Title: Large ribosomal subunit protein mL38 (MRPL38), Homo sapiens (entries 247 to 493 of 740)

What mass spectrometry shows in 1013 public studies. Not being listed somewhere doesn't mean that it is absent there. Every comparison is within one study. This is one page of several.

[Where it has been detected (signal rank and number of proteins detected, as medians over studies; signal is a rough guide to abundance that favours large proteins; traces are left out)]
heart left ventricle — #2000 of 5500 (3 studies, 1500 to 2100)
iPSC-derived astrocytes (Homo sapiens with JC polyomavirus) — #2300 of 7600 (1 study)
SK-N-SH cells (Homo sapiens with West Nile virus) — #1500 of 3200 (1 study)
gingival fibroblasts (Homo sapiens with Human alphaherpesvirus 1) — #1900 of 5200 (1 study)
skin organoid epidermis — #2300 of 7100 (1 study)
intestinal organoid monolayers (Homo sapiens with microbial community) — #2200 of 6300 (1 study)
A375 cells — #2100 of 6000 (12 studies, middle half 1700 to 2500)
HFFF2 cells — #2200 of 6700 (1 study)
Mast97 cells — #2500 of 8700 (1 study)
RS4;11 cells — #2100 of 5800 (1 study)
CuFi-5 cells — #1600 of 3700 (1 study)
Caco-2 cells — #2100 of 6000 (4 studies, 1500 to 3300)
SW480 cells — #2300 of 6900 (7 studies, 610 to 4000)
SCC13 cells — #1800 of 4400 (1 study)
breast tumor — #1800 of 4400 (6 studies, 830 to 2200)
SK-N-SH cells (Homo sapiens with Japanese encephalitis virus) — #1500 of 3200 (1 study)
cancer-associated fibroblasts — #2200 of 6700 (2 studies, 2000 to 2500)
astrocytes (Homo sapiens with Human immunodeficiency virus 1 with Severe acute respiratory syndrome coronavirus 2) — #2000 of 5600 (1 study)
pancreatic islets — #2100 of 5800 (2 studies, 1700 to 2400)
BT-549 cells — #2300 of 7000 (3 studies, 1900 to 3900)
LS174T cells — #1900 of 4700 (2 studies, 1700 to 2000)
brain microvascular endothelial cells — #1900 of 4900 (5 studies, 1400 to 2400)
IMR-90 cells — #2400 of 7500 (1 study)
HEL92.1.7 cells — #2100 of 5800 (1 study)
SiHa cells (Homo sapiens with Human papillomavirus type 16) — #1700 of 3900 (1 study)
kidney tubules — #1900 of 5000 (1 study)
PNT1A cells — #2000 of 5300 (1 study)
LP-1 cells — #2500 of 8100 (1 study)
U2OS cells — #1900 of 4700 (19 studies, middle half 1500 to 2200)
A549 cells (Homo sapiens with Influenza B virus) — #2000 of 5300 (1 study)
LX-2 cells — #2400 of 7300 (2 studies, 2200 to 2500)
hepatocytes — #1900 of 4500 (5 studies, 1700 to 2700)
WM239A cells — #2300 of 7200 (1 study)
astrocytes (Homo sapiens with Severe acute respiratory syndrome coronavirus 2) — #2100 of 5600 (1 study)
HFFF2 cells (Homo sapiens with Human betaherpesvirus 5) — #2300 of 6800 (1 study)
BeWo b30 cells — #1800 of 4000 (1 study)
OCI-AML3 cells — #1800 of 4300 (3 studies, 1700 to 1900)
BT-20 cells — #2200 of 6000 (2 studies, 1700 to 2700)
cardiac organoids — #2000 of 5200 (2 studies, 1900 to 2100)
EBC-1 cells — #2000 of 5000 (2 studies, 1800 to 2200)
colon — #1900 of 4400 (6 studies, 1100 to 2800)
iPSC-derived myoblasts — #2100 of 5700 (1 study)
hematopoietic stem cells — #1700 of 3500 (1 study)
glioblastoma stem cells — #1500 of 2900 (2 studies, 1300 to 1800)
T cells — #1900 of 4400 (5 studies, 1700 to 2000)
osteoblasts — #2400 of 7100 (1 study)
organotypic epidermis — #2300 of 6700 (1 study)
bone marrow mesenchymal stem cells — #2100 of 5500 (2 studies, 2000 to 2200)
prostate cancer organoids — #2400 of 7100 (1 study)
patient-derived tumoroids — #2300 of 6600 (1 study)
H292 cells — #1200 of 1700 (1 study)
exocrine pancreas — #2200 of 5800 (2 studies, 1900 to 2400)
astrocytes — #2000 of 4800 (2 studies, 1600 to 2300)
SK-BR-3 cells — #1900 of 4400 (2 studies, 1800 to 2000)
PC-3 cells — #2300 of 6400 (9 studies, middle half 1900 to 2400)
KM12C cells — #2400 of 6800 (1 study)
cerebral organoids — #2200 of 6100 (5 studies, 1400 to 3500)
imBMEP-A cells — #1700 of 3500 (1 study)
DAOY cells — #2200 of 5900 (2 studies, 2000 to 2500)
HAP1 cells — #2400 of 7100 (9 studies, middle half 2100 to 2500)
A549-ACE2 cells — #2200 of 5700 (3 studies, 1200 to 2300)
MO3.13 cells — #1600 of 3200 (1 study)
HEK293 Flp-In cells — #2700 of 8400 (1 study)
NB4 cells — #2000 of 4900 (2 studies, 1800 to 2200)
HaCaT cells — #2000 of 4900 (6 studies, 950 to 3400)
SUM159PT cells — #2200 of 5600 (5 studies, 2100 to 2800)
A375R cells — #2200 of 5600 (1 study)
HLE-B3 cells — #2000 of 4600 (1 study)
aortic endothelial cells — #2300 of 6100 (2 studies, 2000 to 2500)
MOLT-4 cells — #2200 of 5600 (2 studies, 1500 to 2900)
skeletal muscle myotubes — #1700 of 3600 (1 study)
KURAMOCHI cells — #2100 of 5100 (1 study)
A549-ACE2 cells (Homo sapiens with Severe acute respiratory syndrome coronavirus 2) — #2200 of 5700 (3 studies, 1300 to 2300)
Huh7 cells (Homo sapiens with MERS coronavirus) — #2400 of 6900 (1 study)
BT40 cells — #2000 of 4600 (1 study)
MEL202 R625G-DEG cells — #2600 of 7900 (1 study)
PL-21 cells — #2200 of 5700 (1 study)
Jurkat cells — #2400 of 6800 (11 studies, middle half 2300 to 3200)
A673 cells — #2300 of 5900 (2 studies, 1900 to 2600)
KCNR cells — #2800 of 8700 (1 study)
U937 cells — #2200 of 5400 (6 studies, 1700 to 3800)
Caco-2 cells (Homo sapiens with Severe acute respiratory syndrome coronavirus 2) — #2100 of 5100 (4 studies, 1600 to 2700)
glioblastoma cells — #2400 of 6400 (5 studies, 1200 to 3400)
HSMM-C3 cells — #1900 of 4100 (1 study)
HCC1937 cells — #1900 of 4100 (1 study)
SK-HEP-1 cells — #1800 of 3600 (1 study)
UT-7 cells — #2300 of 5900 (1 study)
midbrain organoids — #2400 of 6300 (1 study)
MCF7 and T47D cells — #2600 of 7400 (1 study)
T24 cells — #2300 of 5700 (3 studies, 1800 to 2800)
THP-1 macrophages (Homo sapiens with Vaccinia virus) — #2600 of 7200 (1 study)
T2 cells — #2100 of 4700 (1 study)
tumor — #2400 of 6200 (1 study)
triple-negative breast cancer cells — #1400 of 2300 (1 study)
peripheral blood leukocytes — #1900 of 4100 (1 study)
coronary artery endothelial cells — #2100 of 4700 (3 studies, 1800 to 2700)
THP-1 cells (Homo sapiens with Semliki Forest virus) — #2100 of 4900 (1 study)
HPAF-II cells — #2100 of 4900 (1 study)
Hep3B2.1-7 cells — #2500 of 6600 (1 study)
T-REx-293 cells — #2500 of 7100 (2 studies, 2500 to 2600)
peripheral blood leukemia cells — #2300 of 5600 (3 studies, 2100 to 2500)
cervical squamous cell carcinoma cells — #2400 of 6300 (1 study)
pancreatic stellate cells — #2000 of 4200 (1 study)
medulloblastoma — #2700 of 7700 (2 studies, 2300 to 3100)
adrenal gland — #2400 of 6300 (3 studies, 2300 to 2900)
peripheral blood AML blasts — #2300 of 5500 (1 study)
nasal mucosa — #1900 of 4000 (1 study)
Huh7 cells (Homo sapiens with Severe acute respiratory syndrome coronavirus 2) — #2300 of 5900 (2 studies, 1900 to 2800)
Merkel cell carcinoma xenograft tumor (Homo sapiens with Mus musculus) — #3200 of 11000 (1 study)
naive pluripotent stem cells — #2000 of 4300 (1 study)
brain — #2200 of 5100 (3 studies, 1800 to 3500)
AC16 cells (Homo sapiens with Severe acute respiratory syndrome coronavirus 2) — #2000 of 4400 (1 study)
kidney tubulointerstitium — #2500 of 6800 (1 study)
A549-ACE2 cells (Homo sapiens with Severe acute respiratory syndrome-related coronavirus) — #2300 of 5700 (1 study)
T47D cells — #2100 of 4800 (7 studies, 1700 to 2300)
dermal lymphatic endothelial cells — #2100 of 4600 (1 study)
iPSC-derived cardiomyocyte differentiation culture — #2000 of 4400 (1 study)
A549-hACE2 cells (Homo sapiens with Severe acute respiratory syndrome coronavirus 2) — #2500 of 6700 (1 study)
iPSC-derived microglia — #2500 of 6700 (2 studies, 2100 to 3000)
OCI-AML2 cells — #2300 of 5200 (2 studies, 2100 to 2400)
A549-hACE2 cells — #2600 of 6700 (1 study)
LM3 cells — #2300 of 5300 (1 study)
Ewing sarcoma xenograft tumors (Homo sapiens with Mus musculus) — #2300 of 5600 (1 study)
honeycomb cyst airway — #1900 of 3500 (1 study)
MDA-MB-231 cells — #2300 of 5300 (26 studies, middle half 1700 to 2700)
UPMD2 cells — #1800 of 3200 (1 study)
colon cancer cells — #2500 of 6100 (1 study)
CaOV3 cells — #2200 of 5000 (1 study)
H460 cells — #2200 of 4800 (2 studies, 1800 to 2500)
iPS cells — #2100 of 4300 (3 studies, 1900 to 3000)
MDA-MB-231-LM2 cells — #2400 of 5600 (1 study)
HUVEC-CS cells — #2400 of 5900 (1 study)
451Lu cells — #2000 of 4000 (1 study)
IGROV1 cells — #2300 of 5200 (1 study)
CD34+ hematopoietic stem/progenitor cells — #2700 of 7000 (1 study)
lung microvascular endothelial cells — #2200 of 4600 (1 study)
myotubes — #2200 of 4800 (1 study)
OPM-2 cells — #2900 of 8100 (1 study)
HBEC3-KT cells — #2200 of 4600 (1 study)
NIH:OVCAR-3 cells — #2200 of 4900 (1 study)
patient-derived glioblastoma cells — #2000 of 4100 (1 study)
BJ-5ta cells — #2600 of 6400 (1 study)
HK-2 cells (Homo sapiens with Severe acute respiratory syndrome coronavirus 2) — #2100 of 4300 (1 study)
lung — #2700 of 7300 (4 studies, 2000 to 3500)
colorectal tumor — #2300 of 5100 (4 studies, 1800 to 3600)
dermal fibroblasts — #2500 of 6100 (4 studies, 1100 to 3200)
telencephalic organoids — #2500 of 5900 (1 study)
iPSC-derived cardioids — #2200 of 4600 (1 study)
amniotic fluid cells — #1700 of 2700 (1 study)
fibroblasts — #2600 of 6800 (5 studies, 1500 to 4600)
hTERT RPE-1 cells — #2700 of 7100 (3 studies, 1900 to 3000)
bile duct — #2200 of 4600 (1 study)
right atrium — #2300 of 5200 (2 studies, 2300 to 2400)
EGI-1 cells — #2500 of 5800 (1 study)
bone marrow plasma cells — #2300 of 4900 (2 studies, 910 to 3600)
melanoma — #2800 of 7300 (3 studies, 1900 to 4300)
iPSC-derived podocytes — #1900 of 3400 (1 study)
interventricular septum — #2400 of 5400 (1 study)
mesenchymal stem cells — #2600 of 6300 (3 studies, 1400 to 4300)
HEL cells — #2400 of 5500 (1 study)
Capan-2 cells — #2300 of 4900 (1 study)
MDA-MB-468 cells — #2400 of 5600 (5 studies, 1900 to 2700)
NCI-H929 cells — #3000 of 8500 (1 study)
WPMY-1 cells — #1800 of 3100 (1 study)
pancreatic β-like cell spheroids — #1600 of 2400 (1 study)
neural progenitor cells — #2800 of 7300 (3 studies, 2300 to 4000)
HFE145 cells — #1600 of 2400 (1 study)
QBI-293 cells — #2700 of 7000 (1 study)
ES-2 cells — #2300 of 4800 (1 study)
HepaRG cells — #1600 of 2400 (1 study)
SK-MEL-239 cells — #2300 of 4700 (1 study)
skeletal muscle — #2200 of 4400 (4 studies, 1200 to 3300)
SW480 and SW620 cells — #2000 of 3700 (1 study)
head and neck squamous cell carcinoma tumor — #3200 of 9200 (1 study)
HPNE cells — #2300 of 4900 (1 study)
KM12L4a cells — #2500 of 5600 (1 study)
embryoid bodies — #2800 of 7200 (1 study)
iPSC-derived macrophages — #2800 of 7200 (2 studies, 2600 to 3100)
Ewing sarcoma cells — #2800 of 7300 (1 study)
iPSC-derived neural cells — #3000 of 8300 (1 study)
MFM223 and MDA-MB-231 cells — #2800 of 6900 (1 study)
bone marrow mesenchymal stromal cells — #2300 of 4800 (2 studies, 1800 to 2800)
cultured breast cell line — #2800 of 6900 (1 study)
2102Ep cells — #1900 of 3200 (1 study)
LN-229 cells — #1800 of 2900 (1 study)
lentoid bodies — #3200 of 8700 (1 study)
left atrium — #2500 of 5300 (1 study)
OCI-Ly1 cells — #3000 of 7900 (1 study)
NCI-H1568 cells — #2900 of 7200 (1 study)
HFF-1 cells (Homo sapiens with Human betaherpesvirus 5) — #2400 of 5100 (1 study)
skin fibroblasts — #2400 of 5000 (4 studies, 1300 to 5900)
293T cells — #2500 of 5400 (2 studies, 2000 to 3000)
epidermis — #1800 of 2600 (1 study)
MUTZ-3 cells — #2200 of 4200 (1 study)
JSQ-3 cells — #2000 of 3300 (1 study)
THP-1 macrophages — #2600 of 5500 (6 studies, 1600 to 3100)
SNU-423 cells — #2800 of 6600 (1 study)
colon mucosa — #2300 of 4600 (2 studies, 2100 to 2500)
293T cells (Homo sapiens with Severe acute respiratory syndrome coronavirus 2) — #3000 of 7600 (1 study)
Kasumi-1 cells — #2300 of 4500 (3 studies, 1700 to 2700)
HCT-15 cells — #2700 of 5900 (2 studies, 2500 to 2800)
DLD-1 cells — #2400 of 4600 (7 studies, 1900 to 3000)
A549 cells (Homo sapiens with Severe acute respiratory syndrome coronavirus 2) — #2200 of 4100 (4 studies, 780 to 2400)
JeKo-1 cells — #2600 of 5500 (1 study)
PeTa cells — #2100 of 3700 (1 study)
granulosa cells — #2000 of 3400 (1 study)
right ventricle myocardium — #1800 of 2600 (1 study)
urothelial tumoroids — #2200 of 3800 (1 study)
stem cell-derived cardiomyocyte aggregates — #2200 of 4000 (1 study)
OMM2.5 cells — #2000 of 3400 (1 study)
KM12SM cells — #2900 of 6700 (1 study)
JJN-3 cells — #3200 of 8400 (1 study)
LGG275 astrocytoma cells — #2600 of 5300 (1 study)
KGN cells — #2300 of 4100 (3 studies, 2200 to 2600)
COR-L24 cells — #3300 of 8500 (1 study)
fibroblasts (Homo sapiens with Human betaherpesvirus 5) — #2900 of 6900 (1 study)
HEK293T cells (Homo sapiens with Severe acute respiratory syndrome coronavirus 2) — #2600 of 5200 (1 study)
ovarian tumor — #3000 of 7300 (3 studies, 2300 to 3200)
foreskin fibroblasts — #2500 of 5100 (2 studies, 1800 to 3200)
luminal progenitor cells — #2700 of 5800 (1 study)
SCC61 cells — #2000 of 3300 (1 study)
soleus muscle — #2100 of 3600 (1 study)
WaGa cells (Homo sapiens with Merkel cell polyomavirus) — #2300 of 4200 (1 study)
endometrium — #2200 of 4000 (1 study)
IMR-32 cells — #2000 of 3200 (1 study)
HFFF-TERT fibroblasts (Homo sapiens with human cytomegalovirus) — #3100 of 7300 (1 study)
memory T cells — #2700 of 5500 (1 study)
SEM cells — #3300 of 8100 (1 study)
kidney organoids — #2400 of 4200 (1 study)
hepatocyte-like cells — #2100 of 3300 (1 study)
GP2d cells — #2900 of 6200 (1 study)
ARPE-19 cells — #3000 of 6600 (2 studies, 2400 to 3500)
SQ20B cells — #2100 of 3200 (1 study)
brown adipocytes — #2000 of 3100 (1 study)
primary hepatocytes — #2700 of 5400 (2 studies, 2300 to 3100)
glioblastoma primary cells — #2100 of 3200 (1 study)
iPSC-derived midbrain dopaminergic neurons — #3000 of 6800 (2 studies, 2200 to 3800)
CD4+CCR6+ T cells — #2600 of 5000 (1 study)
synovial fibroblasts — #2800 of 6000 (1 study)
induced regulatory T cells — #2200 of 3500 (1 study)
hepatocyte spheroids — #2200 of 3400 (2 studies, 2000 to 2300)
UPMM3 cells — #2100 of 3200 (1 study)
liver spheroids — #2900 of 5900 (1 study)
H9 embryonic stem cells — #2500 of 4600 (1 study)
ileum — #2200 of 3500 (1 study)
kidney cortex — #3000 of 6200 (1 study)
iPSC-derived cortical neurons — #2800 of 5500 (2 studies, 2600 to 3000)